**srsf5 Serine/arginine-rich splicing factor 5 in Xenopus tropicalis**

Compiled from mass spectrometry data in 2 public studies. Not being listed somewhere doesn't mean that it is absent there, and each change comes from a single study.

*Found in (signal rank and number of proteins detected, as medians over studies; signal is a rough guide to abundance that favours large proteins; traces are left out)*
* embryo | no. 650 of 1900 (1 study)
* toe tip | no. 1000 of 2300 (1 study)
* toe tip with claw | no. 1200 of 2100 (1 study)